Low molecular weight cytosolic acid phosphatase (ACP1) in Callithrix jacchus

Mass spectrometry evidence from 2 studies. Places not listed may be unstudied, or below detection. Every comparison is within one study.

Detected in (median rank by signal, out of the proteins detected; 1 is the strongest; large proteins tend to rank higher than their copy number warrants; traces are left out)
* testis  no. 980 of 2500 (1 study)
* testicular peritubular cells  no. 1100 of 2200 (1 study)

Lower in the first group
* immortalized marmoset testicular peritubular cells (iMKTPC) in culture | bleomycin (25 µg/ml, 24 h, analysed after 10 days) vs DMSO vehicle | 2.1× (n=4)